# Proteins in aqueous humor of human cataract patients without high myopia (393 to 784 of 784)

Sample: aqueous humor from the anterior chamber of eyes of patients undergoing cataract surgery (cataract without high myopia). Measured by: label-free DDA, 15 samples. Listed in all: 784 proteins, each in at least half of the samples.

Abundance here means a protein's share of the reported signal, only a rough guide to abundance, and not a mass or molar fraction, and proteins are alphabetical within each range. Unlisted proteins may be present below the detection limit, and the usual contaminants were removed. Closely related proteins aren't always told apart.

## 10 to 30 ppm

| Symbol | Accession | Description |
| --- | --- | --- |
| ACTA1 | P68133 | Actin, alpha skeletal muscle |
| AK1 | P00568 | Adenylate kinase isoenzyme 1 |
| ANXA5 | P08758 | Annexin A5 |
| APOM | O95445 | Apolipoprotein M |
| ATP6AP2 | O75787 | Renin receptor |
| C1QA | P02745 | Complement C1q subcomponent subunit A |
| C1QTNF3 | Q9BXJ4 | Complement C1q tumor necrosis factor-related protein 3 |
| CACHD1 | Q5VU97 | VWFA and cache domain-containing protein 1 |
| CADM4 | Q8NFZ8 | Cell adhesion molecule 4 |
| CCN2 | P29279 | CCN family member 2 |
| CD163 | Q86VB7 | Scavenger receptor cysteine-rich type 1 protein M130 |
| CDH13 | P55290 | Cadherin-13 |
| CDON | Q4KMG0 | Cell adhesion molecule-related/down-regulated by oncogenes |
| CFHR2 | P36980 | Complement factor H-related protein 2 |
| CLN5 | O75503 | Bis(monoacylglycero)phosphate synthase CLN5 |
| CLUL1 | Q15846 | Clusterin-like protein 1 |
| CNTN4 | Q8IWV2 | Contactin-4 |
| COCH | O43405 | Cochlin |
| COL6A3 | P12111 | Collagen alpha-3(VI) chain |
| COMP | P49747 | Cartilage oligomeric matrix protein |
| CST6 | Q15828 | Cystatin-M |
| CSTB | P04080 | Cystatin-B |
| DBI | P07108 | Acyl-CoA-binding protein |
| DEFB1 | P60022 | Beta-defensin 1 |
| DSC2 | Q02487 | Desmocollin-2 |
| DSG2 | Q14126 | Desmoglein-2 |
| F10 | P00742 | Coagulation factor X |
| F9 | P00740 | Coagulation factor IX |
| FLNA | P21333 | Filamin-A |
| FSTL4 | Q6MZW2 | Follistatin-related protein 4 |
| FXYD6 | Q9H0Q3 | FXYD domain-containing ion transport regulator 6 |
| GALNT10 | Q86SR1 | Polypeptide N-acetylgalactosaminyltransferase 10 |
| GDF11 | O95390 | Growth/differentiation factor 11 |
| GDI2 | P50395 | Rab GDP dissociation inhibitor beta |
| GLOD4 | Q9HC38 | Glyoxalase domain-containing protein 4 |
| GOLIM4 | O00461 | Golgi integral membrane protein 4 |
| GPNMB | Q14956 | Transmembrane glycoprotein NMB |
| GRIA4 | P48058 | Glutamate receptor 4 |
| HBD | P02042 | Hemoglobin subunit delta |
| HBG1 | P69891 | Hemoglobin subunit gamma-1 |
| HSPA5 | P11021 | Endoplasmic reticulum chaperone BiP |
| HTRA1 | Q92743 | Serine protease HTRA1 |
| IGF2 | P01344 | Insulin-like growth factor 2 |
| IGFBP3 | P17936 | Insulin-like growth factor-binding protein 3 |
| IGHV2-26 | A0A0B4J1V2 | Immunoglobulin heavy variable 2-26 |
| IGHV2-70D | A0A0C4DH43 | Immunoglobulin heavy variable 2-70D |
| IGHV3-15 | A0A0B4J1V0 | Immunoglobulin heavy variable 3-15 |
| IGKV1-17 | P01599 | Immunoglobulin kappa variable 1-17 |
| IGKV1-33 | P01594 | Immunoglobulin kappa variable 1-33 |
| IGKV1-39 | P01597 | Immunoglobulin kappa variable 1-39 |
| IGLV1-40 | P01703 | Immunoglobulin lambda variable 1-40 |
| IGLV2-11 | P01706 | Immunoglobulin lambda variable 2-11 |
| IGLV2-23 | P01705 | Immunoglobulin lambda variable 2-23 |
| IGLV3-9 | A0A075B6K5 | Immunoglobulin lambda variable 3-9 |
| IGLV9-49 | A0A0B4J1Y8 | Immunoglobulin lambda variable 9-49 |
| IMPG2 | Q9BZV3 | Interphotoreceptor matrix proteoglycan 2 |
| ITGBL1 | O95965 | Integrin beta-like protein 1 |
| LECT2 | O14960 | Leukocyte cell-derived chemotaxin-2 |
| LYPD3 | O95274 | Ly6/PLAUR domain-containing protein 3 |
| LYVE1 | Q9Y5Y7 | Lymphatic vessel endothelial hyaluronic acid receptor 1 |
| MAN1A1 | P33908 | Mannosyl-oligosaccharide 1,2-alpha-mannosidase IA |
| MAN1C1 | Q9NR34 | Mannosyl-oligosaccharide 1,2-alpha-mannosidase IC |
| MAN2B2 | Q9Y2E5 | Epididymis-specific alpha-mannosidase |
| MANBA | O00462 | Beta-mannosidase |
| MINPP1 | Q9UNW1 | Multiple inositol polyphosphate phosphatase 1 |
| MSN | P26038 | Moesin |
| MSTN | O14793 | Growth/differentiation factor 8 |
| NEU1 | Q99519 | Sialidase-1 |
| NPTX2 | P47972 | Neuronal pentraxin-2 |
| NPVF | Q9HCQ7 | Pro-FMRFamide-related neuropeptide VF |
| NSG1 | P42857 | Neuronal vesicle trafficking-associated protein 1 |
| OMD | Q99983 | Osteomodulin |
| OMG | P23515 | Oligodendrocyte-myelin glycoprotein |
| PARK7 | Q99497 | Parkinson disease protein 7 |
| PI16 | Q6UXB8 | Peptidase inhibitor 16 |
| PIGR | P01833 | Polymeric immunoglobulin receptor |
| PLA2G15 | Q8NCC3 | Lysosomal phospholipase A and acyltransferase |
| PLD3 | Q8IV08 | 5'-3' exonuclease PLD3 |
| PPT1 | P50897 | Palmitoyl-protein thioesterase 1 |
| PTPRG | P23470 | Receptor-type tyrosine-protein phosphatase gamma |
| PTPRS | Q13332 | Receptor-type tyrosine-protein phosphatase S |
| RPIA | P49247 | Ribose-5-phosphate isomerase |
| S100A8 | P05109 | Protein S100-A8 |
| S100A9 | P06702 | Protein S100-A9 |
| SEMA3F | Q13275 | Semaphorin-3F |
| SEZ6L2 | Q6UXD5 | Seizure 6-like protein 2 |
| SHBG | P04278 | Sex hormone-binding globulin |
| SLC4A1 | P02730 | Band 3 anion transport protein |
| SORCS1 | Q8WY21 | VPS10 domain-containing receptor SorCS1 |
| SPTA1 | P02549 | Spectrin alpha chain, erythrocytic 1 |
| SPTB | P11277 | Spectrin beta chain, erythrocytic |
| STC2 | O76061 | Stanniocalcin-2 |
| TAC3 | Q9UHF0 | Tachykinin-3 |
| TIMP3 | P35625 | Metalloproteinase inhibitor 3 |
| TRH | P20396 | Pro-thyrotropin-releasing hormone |
| TUBA1A | Q71U36 | Tubulin alpha-1A chain |
| VSTM2A | Q8TAG5 | V-set and transmembrane domain-containing protein 2A |
| WFDC2 | Q14508 | WAP four-disulfide core domain protein 2 |
| YWHAE | P62258 | 14-3-3 protein epsilon |
| ZG16 | O60844 | Zymogen granule membrane protein 16 |

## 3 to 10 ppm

| Symbol | Protein id | Name |
| --- | --- | --- |
| ACTN1 | P12814 | Alpha-actinin-1 |
| ADGRL1 | O94910 | Adhesion G protein-coupled receptor L1 |
| AEBP1 | Q8IUX7 | Adipocyte enhancer-binding protein 1 |
| AGA | P20933 | N(4)-(beta-N-acetylglucosaminyl)-L-asparaginase |
| AHCY | P23526 | Adenosylhomocysteinase |
| AKR1B1 | P15121 | Aldo-keto reductase family 1 member B1 |
| ALAD | P13716 | Delta-aminolevulinic acid dehydratase |
| ALCAM | Q13740 | CD166 antigen |
| ALDOC | P09972 | Fructose-bisphosphate aldolase C |
| ANK1 | P16157 | Ankyrin-1 |
| ANXA1 | P04083 | Annexin A1 |
| APOC2 | P02655 | Apolipoprotein C-II |
| APOC3 | P02656 | Apolipoprotein C-III |
| ARG1 | P05089 | Arginase-1 |
| B4GALT1 | P15291 | Beta-1,4-galactosyltransferase 1 |
| BASP1 | P80723 | Brain acid soluble protein 1 |
| BCHE | P06276 | Cholinesterase |
| BLVRB | P30043 | Flavin reductase (NADPH) |
| BPGM | P07738 | Bisphosphoglycerate mutase |
| C1QB | P02746 | Complement C1q subcomponent subunit B |
| C1QL1 | O75973 | C1q-related factor |
| C1RL | Q9NZP8 | Complement C1r subcomponent-like protein |
| CANT1 | Q8WVQ1 | Soluble calcium-activated nucleotidase 1 |
| CBLN2 | Q8IUK8 | Cerebellin-2 |
| CCL14 | Q16627 | C-C motif chemokine 14 |
| CDH4 | P55283 | Cadherin-4 |
| CFHR3 | Q02985 | Complement factor H-related protein 3 |
| CFP | P27918 | Properdin |
| CNTN2 | Q02246 | Contactin-2 |
| COL9A3 | Q14050 | Collagen alpha-3(IX) chain |
| COTL1 | Q14019 | Coactosin-like protein |
| CPN2 | P22792 | Carboxypeptidase N subunit 2 |
| CPVL | Q9H3G5 | Probable serine carboxypeptidase CPVL |
| CRP | P02741 | C-reactive protein |
| CRYAB | P02511 | Alpha-crystallin B chain |
| CRYBA1 | P05813 | Beta-crystallin A3 |
| CRYBA4 | P53673 | Beta-crystallin A4 |
| CRYGB | P07316 | Gamma-crystallin B |
| CSF1 | P09603 | Macrophage colony-stimulating factor 1 |
| CSF1R | P07333 | Macrophage colony-stimulating factor 1 receptor |
| CST4 | P01036 | Cystatin-S |
| CTSA | P10619 | Lysosomal protective protein |
| CTSF | Q9UBX1 | Cathepsin F |
| CTSH | P09668 | Pro-cathepsin H |
| CTSS | P25774 | Cathepsin S |
| CYCS | P99999 | Cytochrome c |
| CYTL1 | Q9NRR1 | Cytokine-like protein 1 |
| EFNA5 | P52803 | Ephrin-A5 |
| EGFLAM | Q63HQ2 | Pikachurin |
| EPDR1 | Q9UM22 | Mammalian ependymin-related protein 1 |
| ERAP1 | Q9NZ08 | Endoplasmic reticulum aminopeptidase 1 |
| EZR | P15311 | Ezrin |
| FBLN5 | Q9UBX5 | Fibulin-5 |
| FBN2 | P35556 | Fibrillin-2 |
| FGFR1 | P11362 | Fibroblast growth factor receptor 1 |
| FUCA1 | P04066 | Tissue alpha-L-fucosidase |
| GALC | P54803 | Galactocerebrosidase |
| GCLC | P48506 | Glutamate--cysteine ligase catalytic subunit |
| GGCT | O75223 | Gamma-glutamylcyclotransferase |
| GLO1 | Q04760 | Lactoylglutathione lyase |
| GNPTG | Q9UJJ9 | N-acetylglucosamine-1-phosphotransferase subunit gamma |
| GPC1 | P35052 | Glypican-1 |
| GSTO1 | P78417 | Glutathione S-transferase omega-1 |
| H2AC20 | Q16777 | Histone H2A type 2-C |
| H2BC18 | Q5QNW6 | Histone H2B type 2-F |
| H3C15 | Q71DI3 | Histone H3.2 |
| HSP90AA1 | P07900 | Heat shock protein HSP 90-alpha |
| HSPB1 | P04792 | Heat shock protein beta-1 |
| HYOU1 | Q9Y4L1 | Hypoxia up-regulated protein 1 |
| IGHV1-18 | A0A0C4DH31 | Immunoglobulin heavy variable 1-18 |
| IGHV1-46 | P01743 | Immunoglobulin heavy variable 1-46 |
| IGHV1-69 | P01742 | Immunoglobulin heavy variable 1-69 |
| IGHV3-13 | P01766 | Immunoglobulin heavy variable 3-13 |
| IGHV3-38 | A0A0C4DH36 | Probable non-functional immunoglobulin heavy variable 3-38 |
| IGHV3-74 | A0A0B4J1X5 | Immunoglobulin heavy variable 3-74 |
| IGHV5-51 | A0A0C4DH38 | Immunoglobulin heavy variable 5-51 |
| IGKV6D-21 | A0A0A0MT36 | Immunoglobulin kappa variable 6D-21 |
| IGLV3-27 | P01718 | Immunoglobulin lambda variable 3-27 |
| IL6 | P05231 | Interleukin-6 |
| KLK11 | Q9UBX7 | Kallikrein-11 |
| LBP | P18428 | Lipopolysaccharide-binding protein |
| LCAT | P04180 | Phosphatidylcholine-sterol acyltransferase |
| LCP1 | P13796 | Plastin-2 |
| LGALS1 | P09382 | Galectin-1 |
| LGALS3 | P17931 | Galectin-3 |
| LGMN | Q99538 | Legumain |
| LINGO1 | Q96FE5 | Leucine-rich repeat and immunoglobulin-like domain-containing nogo receptor-interacting protein 1 |
| LRRC4B | Q9NT99 | Leucine-rich repeat-containing protein 4B |
| LSR | Q86X29 | Lipolysis-stimulated lipoprotein receptor |
| LTBP1 | Q14766 | Latent-transforming growth factor beta-binding protein 1 |
| LTBP3 | Q9NS15 | Latent-transforming growth factor beta-binding protein 3 |
| MEGF10 | Q96KG7 | Multiple epidermal growth factor-like domains protein 10 |
| MMRN2 | Q9H8L6 | Multimerin-2 |
| MT1X | P80297 | Metallothionein-1X |
| MXRA7 | P84157 | Matrix-remodeling-associated protein 7 |
| MYDGF | Q969H8 | Myeloid-derived growth factor |
| NAGLU | P54802 | Alpha-N-acetylglucosaminidase |
| NGFR | P08138 | Tumor necrosis factor receptor superfamily member 16 |
| NID1 | P14543 | Nidogen-1 |
| NID2 | Q14112 | Nidogen-2 |
| NME1 | P15531 | Nucleoside diphosphate kinase A |
| NPTX1 | Q15818 | Neuronal pentraxin-1 |
| NQO1 | P15559 | NAD(P)H dehydrogenase [quinone] 1 |
| NRXN2 | Q9P2S2 | Neurexin-2 |
| OGN | P20774 | Mimecan |
| OLFM1 | Q99784 | Noelin |
| OLFM2 | O95897 | Noelin-2 |
| OLFML3 | Q9NRN5 | Olfactomedin-like protein 3 |
| PCP4 | P48539 | Calmodulin regulator protein PCP4 |
| PDIA3 | P30101 | Protein disulfide-isomerase A3 |
| PFN1 | P07737 | Profilin-1 |
| PGD | P52209 | 6-phosphogluconate dehydrogenase, decarboxylating |
| PKP1 | Q13835 | Plakophilin-1 |
| PLXDC1 | Q8IUK5 | Plexin domain-containing protein 1 |
| PNP | P00491 | Purine nucleoside phosphorylase |
| PPIC | P45877 | Peptidyl-prolyl cis-trans isomerase C |
| PRG4 | Q92954 | Proteoglycan 4 |
| PROCR | Q9UNN8 | Endothelial protein C receptor |
| PRR4 | Q16378 | Proline-rich protein 4 |
| PTPRK | Q15262 | Receptor-type tyrosine-protein phosphatase kappa |
| PVALB | P20472 | Parvalbumin alpha |
| RARRES1 | P49788 | Retinoic acid receptor responder protein 1 |
| S100B | P04271 | Protein S100-B |
| SELL | P14151 | L-selectin |
| SEMA6A | Q9H2E6 | Semaphorin-6A |
| SERPINB1 | P30740 | Leukocyte elastase inhibitor |
| SEZ6L | Q9BYH1 | Seizure 6-like protein |
| SFN | P31947 | 14-3-3 protein sigma |
| SFRP1 | Q8N474 | Secreted frizzled-related protein 1 |
| SFRP2 | Q96HF1 | Secreted frizzled-related protein 2 |
| SFRP4 | Q6FHJ7 | Secreted frizzled-related protein 4 |
| SH3BGRL | O75368 | Adapter SH3BGRL |
| SH3BGRL3 | Q9H299 | SH3 domain-binding glutamic acid-rich-like protein 3 |
| SMPDL3A | Q92484 | Cyclic GMP-AMP phosphodiesterase SMPDL3A |
| SNED1 | Q8TER0 | Sushi, nidogen and EGF-like domain-containing protein 1 |
| ST6GALNAC5 | Q9BVH7 | Alpha-N-acetylgalactosaminide alpha-2,6-sialyltransferase 5 |
| SULF2 | Q8IWU5 | Extracellular sulfatase Sulf-2 |
| TAGLN | Q01995 | Transgelin |
| TALDO1 | P37837 | Transaldolase |
| TCN2 | P20062 | Transcobalamin-2 |
| TFPI2 | P48307 | Tissue factor pathway inhibitor 2 |
| THY1 | P04216 | Thy-1 membrane glycoprotein |
| TMEM132A | Q24JP5 | Transmembrane protein 132A |
| TNC | P24821 | Tenascin |
| TNR | Q92752 | Tenascin-R |
| TPM3 | P06753 | Tropomyosin alpha-3 chain |
| TYRP1 | P17643 | 5,6-dihydroxyindole-2-carboxylic acid oxidase |
| VCAM1 | P19320 | Vascular cell adhesion protein 1 |
| VSTM2B | A6NLU5 | V-set and transmembrane domain-containing protein 2B |
| WFIKKN2 | Q8TEU8 | WAP, Kazal, immunoglobulin, Kunitz and NTR domain-containing protein 2 |
| XYLT1 | Q86Y38 | Xylosyltransferase 1 |
| YWHAQ | P27348 | 14-3-3 protein theta |

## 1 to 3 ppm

| Gene name | Accession | Protein name |
| --- | --- | --- |
| ACP2 | P11117 | Lysosomal acid phosphatase |
| ADA2 | Q9NZK5 | Adenosine deaminase 2 |
| ADH5 | P11766 | Alcohol dehydrogenase class-3 |
| AMY1A | P04745 | Alpha-amylase 1 |
| APEH | P13798 | Acylamino-acid-releasing enzyme |
| ARHGDIA | P52565 | Rho GDP-dissociation inhibitor 1 |
| ARHGDIB | P52566 | Rho GDP-dissociation inhibitor 2 |
| AXL | P30530 | Tyrosine-protein kinase receptor UFO |
| B3GALNT1 | O75752 | UDP-GalNAc:beta-1,3-N-acetylgalactosaminyltransferase 1 |
| BLMH | Q13867 | Bleomycin hydrolase |
| BST1 | Q10588 | ADP-ribosyl cyclase/cyclic ADP-ribose hydrolase 2 |
| BTN2A1 | Q7KYR7 | Butyrophilin subfamily 2 member A1 |
| CADM3 | Q8N126 | Cell adhesion molecule 3 |
| CBR1 | P16152 | Carbonyl reductase [NADPH] 1 |
| CD5L | O43866 | CD5 antigen-like |
| CDH5 | P33151 | Cadherin-5 |
| CHID1 | Q9BWS9 | Chitinase domain-containing protein 1 |
| CNMD | O75829 | Leukocyte cell-derived chemotaxin 1 |
| CNTNAP2 | Q9UHC6 | Contactin-associated protein-like 2 |
| CNTNAP4 | Q9C0A0 | Contactin-associated protein-like 4 |
| COL11A1 | P12107 | Collagen alpha-1(XI) chain |
| CPXM2 | Q8N436 | Inactive carboxypeptidase-like protein X2 |
| CRHBP | P24387 | Corticotropin-releasing factor-binding protein |
| CRISP3 | P54108 | Cysteine-rich secretory protein 3 |
| CRYAA | P02489 | Alpha-crystallin A chain |
| CRYZ | Q08257 | Quinone oxidoreductase |
| CTSC | P53634 | Dipeptidyl peptidase 1 |
| DIPK1C | Q0P6D2 | Divergent protein kinase domain 1C |
| DNAJC3 | Q13217 | DnaJ homolog subfamily C member 3 |
| DNER | Q8NFT8 | Delta and Notch-like epidermal growth factor-related receptor |
| EEF1A1 | P68104 | Elongation factor 1-alpha 1 |
| EGFR | P00533 | Epidermal growth factor receptor |
| EMILIN1 | Q9Y6C2 | EMILIN-1 |
| ENO2 | P09104 | Gamma-enolase |
| EPB41 | P11171 | Protein 4.1 |
| EYS | Q5T1H1 | Protein eyes shut homolog |
| FABP4 | P15090 | Fatty acid-binding protein, adipocyte |
| FCGR3A | P08637 | Low affinity immunoglobulin gamma Fc region receptor III-A |
| FTH1 | P02794 | Ferritin heavy chain |
| GALNT1 | Q10472 | Polypeptide N-acetylgalactosaminyltransferase 1 |
| GFRA2 | O00451 | GDNF family receptor alpha-2 |
| GSR | P00390 | Glutathione reductase, mitochondrial |
| GSS | P48637 | Glutathione synthetase |
| GSTM2 | P28161 | Glutathione S-transferase Mu 2 |
| HAGH | Q16775 | Hydroxyacylglutathione hydrolase, mitochondrial |
| HBE1 | P02100 | Hemoglobin subunit epsilon |
| HEBP2 | Q9Y5Z4 | Heme-binding protein 2 |
| HLA-B | P01889 | HLA class I histocompatibility antigen, B alpha chain |
| HPR | P00739 | Haptoglobin-related protein |
| HPRT1 | P00492 | Hypoxanthine-guanine phosphoribosyltransferase |
| IGHV1-24 | A0A0C4DH33 | Immunoglobulin heavy variable 1-24 |
| IGLL1 | P15814 | Immunoglobulin lambda-like polypeptide 1 |
| IGLV3-16 | A0A075B6K0 | Immunoglobulin lambda variable 3-16 |
| IL1RAP | Q9NPH3 | Interleukin-1 receptor accessory protein |
| KRT19 | P08727 | Keratin, type I cytoskeletal 19 |
| L1CAM | P32004 | Neural cell adhesion molecule L1 |
| LFNG | Q8NES3 | Beta-1,3-N-acetylglucosaminyltransferase lunatic fringe |
| LGALS7 | P47929 | Galectin-7 |
| LMAN1 | P49257 | Protein ERGIC-53 |
| LRP8 | Q14114 | Low-density lipoprotein receptor-related protein 8 |
| LRTM1 | Q9HBL6 | Leucine-rich repeat and transmembrane domain-containing protein 1 |
| MAMDC2 | Q7Z304 | MAM domain-containing protein 2 |
| MANEAL | Q5VSG8 | Glycoprotein endo-alpha-1,2-mannosidase-like protein |
| MBL2 | P11226 | Mannose-binding protein C |
| MDK | P21741 | Midkine |
| MEGF6 | O75095 | Multiple epidermal growth factor-like domains protein 6 |
| METRNL | Q641Q3 | Meteorin-like protein |
| MGAT5 | Q09328 | Alpha-1,6-mannosylglycoprotein 6-beta-N-acetylglucosaminyltransferase A |
| MPO | P05164 | Myeloperoxidase |
| NCCRP1 | Q6ZVX7 | F-box only protein 50 |
| NECTIN1 | Q15223 | Nectin-1 |
| NRP1 | O14786 | Neuropilin-1 |
| NRXN1 | Q9ULB1 | Neurexin-1 |
| NTNG1 | Q9Y2I2 | Netrin-G1 |
| OPCML | Q14982 | Opioid-binding protein/cell adhesion molecule |
| OSMR | Q99650 | Oncostatin-M-specific receptor subunit beta |
| PLA2G2A | P14555 | Phospholipase A2, membrane associated |
| PLA2R1 | Q13018 | Secretory phospholipase A2 receptor |
| PLOD3 | O60568 | Multifunctional procollagen lysine hydroxylase and glycosyltransferase LH3 |
| PPBP | P02775 | Platelet basic protein |
| PPT2 | Q9UMR5 | Lysosomal thioesterase PPT2 |
| PRCP | P42785 | Lysosomal Pro-X carboxypeptidase |
| PROC | P04070 | Vitamin K-dependent protein C |
| PRSS35 | Q8N3Z0 | Inactive serine protease 35 |
| PSMA1 | P25786 | Proteasome subunit alpha type-1 |
| PSMA6 | P60900 | Proteasome subunit alpha type-6 |
| PTK7 | Q13308 | Inactive tyrosine-protein kinase 7 |
| PTPRF | P10586 | Receptor-type tyrosine-protein phosphatase F |
| PVR | P15151 | Poliovirus receptor |
| REG1A | P05451 | Lithostathine-1-alpha |
| RNASE2 | P10153 | Non-secretory ribonuclease |
| RNASE6 | Q93091 | Ribonuclease K6 |
| RNH1 | P13489 | Ribonuclease inhibitor |
| S100A11 | P31949 | Protein S100-A11 |
| SCRG1 | O75711 | Scrapie-responsive protein 1 |
| SDC4 | P31431 | Syndecan-4 |
| SET | Q01105 | Protein SET |
| SORL1 | Q92673 | Sortilin-related receptor |
| SPINK1 | P00995 | Serine protease inhibitor Kazal-type 1 |
| SPOCK3 | Q9BQ16 | Testican-3 |
| TAGLN2 | P37802 | Transgelin-2 |
| TCN1 | P20061 | Transcobalamin-1 |
| THSD4 | Q6ZMP0 | Thrombospondin type-1 domain-containing protein 4 |
| TNXB | P22105 | Tenascin-X |
| TUBB4B | P68371 | Tubulin beta-4B chain |
| VWA1 | Q6PCB0 | von Willebrand factor A domain-containing protein 1 |
| WDR1 | O75083 | WD repeat-containing protein 1 |

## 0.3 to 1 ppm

| Gene | Protein id | Description |
| --- | --- | --- |
| ADAMTS1 | Q9UHI8 | A disintegrin and metalloproteinase with thrombospondin motifs 1 |
| AHNAK | Q09666 | Neuroblast differentiation-associated protein AHNAK |
| AKR1A1 | P14550 | Aldo-keto reductase family 1 member A1 |
| CA10 | Q9NS85 | Carbonic anhydrase-related protein 10 |
| CALU | O43852 | Calumenin |
| CDH1 | P12830 | Cadherin-1 |
| EIF5A | P63241 | Eukaryotic translation initiation factor 5A-1 |
| ESD | P10768 | S-formylglutathione hydrolase |
| F11 | P03951 | Coagulation factor XI |
| FAM20C | Q8IXL6 | Extracellular serine/threonine protein kinase FAM20C |
| FBLN7 | Q53RD9 | Fibulin-7 |
| FCN3 | O75636 | Ficolin-3 |
| GALM | Q96C23 | Galactose mutarotase |
| HLA-A | P04439 | HLA class I histocompatibility antigen, A alpha chain |
| HMCN1 | Q96RW7 | Hemicentin-1 |
| HSP90B1 | P14625 | Endoplasmin |
| IGHV2-70 | P01814 | Immunoglobulin heavy variable 2-70 |
| LRIT1 | Q9P2V4 | Leucine-rich repeat, immunoglobulin-like domain and transmembrane domain-containing protein 1 |
| MTPN | P58546 | Myotrophin |
| POMGNT1 | Q8WZA1 | Protein O-linked-mannose beta-1,2-N-acetylglucosaminyltransferase 1 |
| PROZ | P22891 | Vitamin K-dependent protein Z |
| PSMA3 | P25788 | Proteasome subunit alpha type-3 |
| PXDN | Q92626 | Peroxidasin homolog |
| RAN | P62826 | GTP-binding nuclear protein Ran |
| RBP1 | P09455 | Retinol-binding protein 1 |
| SERPINB5 | P36952 | Serpin B5 |
| STC1 | P52823 | Stanniocalcin-1 |
| TBCA | O75347 | Tubulin-specific chaperone A |
| UBE2L3 | P68036 | Ubiquitin-conjugating enzyme E2 L3 |
| UCHL1 | P09936 | Ubiquitin carboxyl-terminal hydrolase isozyme L1 |
| VCL | P18206 | Vinculin |
| VSIG4 | Q9Y279 | V-set and immunoglobulin domain-containing protein 4 |

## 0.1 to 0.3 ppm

| Gene | Accession | Protein name |
| --- | --- | --- |
| NPY | P01303 | Pro-neuropeptide Y |